**Fat body ER-targeted BirA*G3 labeling versus a no-ligase lacZ control in Drosophila melanogaster larval hemolymph, 6 h after wing disc ablation**

An engineered biotin ligase, BirA*G3, was targeted to the lumen of the endoplasmic reticulum in the larval fat body. In biotin-fed larvae it tags proteins entering the secretory pathway, and the tagged proteins are recovered from cell-free hemolymph on NeutrAvidin beads. Larvae were sampled 6 h after the wing disc was damaged by a temperature-sensitive diphtheria toxin. Control larvae express lacZ and no biotin ligase.

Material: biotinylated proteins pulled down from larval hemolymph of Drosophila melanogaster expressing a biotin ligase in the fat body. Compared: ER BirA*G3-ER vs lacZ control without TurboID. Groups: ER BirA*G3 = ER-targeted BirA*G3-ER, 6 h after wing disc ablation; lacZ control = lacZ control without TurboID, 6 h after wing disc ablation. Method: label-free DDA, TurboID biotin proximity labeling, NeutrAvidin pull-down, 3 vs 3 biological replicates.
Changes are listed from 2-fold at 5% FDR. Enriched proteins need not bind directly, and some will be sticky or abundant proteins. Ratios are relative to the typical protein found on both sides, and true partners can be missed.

Of 146 proteins compared, 47 were enriched.

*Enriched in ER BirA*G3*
Gene	Description	Fold change	q
Pdi	Protein disulfide-isomerase	190×	0.0001
CG5390-RA	CG5390, isoform A	130×	7e-05
Dmel\CG2233	GH20802p	100×	0.0005
Nplp2	Neuropeptide-like 2, isoform C	84×	0.0001
CG2444	CG2444, isoform A	71×	0.0003
Lsp1alpha	Larval serum protein 1 alpha chain	63×	0.0002
LanA	Laminin subunit alpha	51×	0.0001
Irc	GH11385p	49×	0.0001
Lsp1beta	Larval serum protein 1 beta, isoform B	41×	0.0001
Obp99b	GEO09079p1	39×	0.006
Lsp1gamma	Larval serum protein 1 gamma chain	26×	0.0001
teq	Tequila, isoform G	20×	0.01
Lsp2	Larval serum protein 2, isoform B	20×	0.002
Tep2	CD109 antigen	17×	0.0008
Obp99a	Odorant-binding protein 99a	17×	0.001
CG5080	CG5080, isoform A	12×	0.0003
CG15293	Uncharacterized protein, isoform A	12×	0.02
Gel	Gelsolin	11×	0.002
Tsf1	Transferrin 1, isoform A	8.8×	0.002
Obp99c	GEO07291p1	8.7×	0.009
Idgf6	Imaginal disk growth factor 6	7.9×	0.02
Apoltp	Apolipoprotein lipid transfer particle	7.4×	0.02
Dmel\CG31705	BcDNA.GH07269	6.1×	0.02
apolpp	Apolipophorins	5.3×	0.002
Mtap	S-methyl-5'-thioadenosine phosphorylase	4.8×	0.02
Arlr	Endoribonuclease Arlr	4.7×	0.005
Fbp1	Fat-body protein 1	4.3×	0.02
RpS11	Small ribosomal subunit protein uS17	4.3×	0.04
CG4408	CG4408, isoform A	4.2×	0.004
Spn42Da	Serpin 4	2.9×	0.02
Sec31	Sec31 ortholog, isoform D	2.7×	0.03
Hml	Hemolectin, isoform B	2.5×	0.04

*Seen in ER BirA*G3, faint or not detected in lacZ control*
Gene	Name	Replicates detected
TotA	Protein Turandot A	3/3
IM33	Immune induced molecule 33, isoform A	3/3
Idgf4	Chitinase-like protein Idgf4	3/3
NimB2	HL01444p	3/3
Dmel\CG16713	RH15675p	3/3
Chd64	Transgelin	3/3
Paics	Bifunctional phosphoribosylaminoimidazole carboxylase/phosphoribosylaminoimidazole succinocarboxamide synthetase	3/3
Cys	Cystatin-like protein	3/3
Tep4	Thioester-containing protein 4, isoform C	3/3
CG4670	Sulfhydryl oxidase	3/3
Npc2g	Niemann-Pick type C-2g, isoform A	3/3
Col4a1	Collagen alpha-1(IV) chain	3/3
Hayan	Serine protease Hayan	3/3
cv-d	Crossveinless d	3/3
Spn43Ab	FI01422p	3/3

Gains include products of the fat body secretory pathway: the larval serum proteins, apolipophorins and the lipid transfer particle Apoltp, Fat-body protein 1, and basement membrane components such as laminin A and collagen IV. The ER chaperone Pdi is among the strongest signals, consistent with labeling inside the ER. The control carries no ligase, so gains are measured against background binding to the beads.